# Zinc finger protein 26 (Zfp26), Mus musculus [P10076]

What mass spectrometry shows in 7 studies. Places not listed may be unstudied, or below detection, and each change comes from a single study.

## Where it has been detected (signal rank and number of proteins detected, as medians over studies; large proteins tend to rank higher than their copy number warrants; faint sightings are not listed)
  IMG microglial cells; #3900 of 7300 (1 study)
  Th2 cells; #4800 of 7100 (1 study)
  B cells; #5200 of 7500 (1 study)

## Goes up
  anti-CD40 + IL-4 (40 h) vs naive [B cells purified from lymph nodes of adult C57BL/6 mice]: 2.3-fold (n=3)

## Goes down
  activated vs naive [primary B cells from mouse lymph nodes]: quantified only in Naive (n=3)
  CD3/CD28 activation for 24 h vs non-stimulated, empty vector [primary CD4+ T cells from mice transduced with an empty vector]: 1.6-fold (n=4)
  CD3/CD28 activation for 48 h vs non-stimulated, empty vector [primary CD4+ T cells from mice transduced with an empty vector]: 1.7-fold (n=4)
  72 h of epiblast-like cell induction vs untreated [mouse embryonic stem cells (E14TG2a) differentiated towards epiblast-like cells]: quantified only in 0 min (n=4)

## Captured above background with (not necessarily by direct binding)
  HA-IKZF1 wild-type pull-down vs control cells pull-down [anti-HA pull-downs from mouse B3 pre-B cells]: 49-fold (n=3)